Title: Canis lupus Inter-alpha-trypsin inhibitor heavy chain 1 (ITIH1)

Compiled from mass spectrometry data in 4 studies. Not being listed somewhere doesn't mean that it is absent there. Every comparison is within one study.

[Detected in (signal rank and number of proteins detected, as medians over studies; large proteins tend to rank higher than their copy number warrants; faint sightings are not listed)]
* blood plasma: #41 of 220 (1 study)
* cerebrospinal fluid: #240 of 1000 (1 study)
* mammary tumor: #760 of 2000 (1 study)

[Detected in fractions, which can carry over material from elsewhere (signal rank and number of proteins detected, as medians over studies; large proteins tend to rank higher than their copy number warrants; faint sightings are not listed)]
* cerebrospinal fluid, extracellular vesicles: #48 of 1300 (1 study)
* cerebrospinal fluid, SEC fraction 4: #59 of 1100 (1 study)
* blood serum, depleted of abundant proteins: #37 of 370 (1 study)
* cerebrospinal fluid, SEC fraction 5: #130 of 1200 (1 study)
* cerebrospinal fluid, depleted of abundant proteins: #250 of 1100 (1 study)

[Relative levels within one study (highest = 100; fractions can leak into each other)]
* fractions of cerebrospinal fluid: extracellular vesicles 100, SEC fraction 4 80, SEC fraction 5 22, depleted of abundant proteins 10, down to whole 9

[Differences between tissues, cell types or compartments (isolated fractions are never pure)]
* pooled cerebrospinal fluid from dogs; SEC fraction 3 (EV-enriched) vs intact CSF: 11× higher (n=3)
* pooled cerebrospinal fluid from dogs; SEC fraction 3 vs SEC fraction 5: 3.3× higher (n=3)